== Felis catus GAPDH (Glyceraldehyde-3-phosphate dehydrogenase) [Q9N2D5] ==

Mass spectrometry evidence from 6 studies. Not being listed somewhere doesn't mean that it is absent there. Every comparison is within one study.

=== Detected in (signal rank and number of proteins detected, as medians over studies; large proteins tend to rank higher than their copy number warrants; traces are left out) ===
brain | rank 9 of 1300 (1 study)
oocytes | rank 27 of 3200 (1 study)
skeletal muscle | rank 23 of 2100 (1 study)
renal medulla | rank 61 of 2400 (1 study)
heart | rank 33 of 530 (1 study)
renal cortex | rank 73 of 2600 (1 study)
blood serum | rank 88 of 1600 (1 study)
connective tissue | rank 840 of 1800 (1 study)